== MYH14 (Myosin heavy chain 14) in Canis lupus ==

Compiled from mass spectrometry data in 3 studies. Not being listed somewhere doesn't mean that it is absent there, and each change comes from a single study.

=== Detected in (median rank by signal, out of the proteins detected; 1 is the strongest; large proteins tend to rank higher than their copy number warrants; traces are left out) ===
  mammary tumor [no. 78 of 2000 (1 study)]
  SI-6 cells (Canis lupus familiaris with Influenza A virus) [no. 640 of 1300 (1 study)]
  MDCK cells (Canis lupus familiaris with Influenza A virus) [no. 720 of 1300 (1 study)]

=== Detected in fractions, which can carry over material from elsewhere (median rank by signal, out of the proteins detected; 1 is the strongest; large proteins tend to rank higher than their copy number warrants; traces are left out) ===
  ileum, mucus [no. 83 of 3100 (1 study)]
  distal colon, mucus [no. 120 of 3600 (1 study)]
  proximal colon, mucus [no. 120 of 3200 (1 study)]
  jejunum, mucus [no. 130 of 3500 (1 study)]
  cecum, mucus [no. 130 of 2700 (1 study)]
  duodenum, mucus [no. 160 of 3300 (1 study)]